HVO_2384 (CBS domain protein) in Haloferax volcanii

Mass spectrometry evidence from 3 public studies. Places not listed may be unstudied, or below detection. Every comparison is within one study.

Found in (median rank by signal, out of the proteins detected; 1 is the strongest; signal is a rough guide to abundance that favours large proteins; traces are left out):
- cultured cells: no. 120 of 2100 (2 studies, 26 to 210)

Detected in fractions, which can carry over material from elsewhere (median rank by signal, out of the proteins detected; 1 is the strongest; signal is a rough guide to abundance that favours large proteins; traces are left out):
- cultured cells, soluble fraction: no. 55 of 2200 (1 study)
- cultured cells, membranes: no. 120 of 2200 (1 study)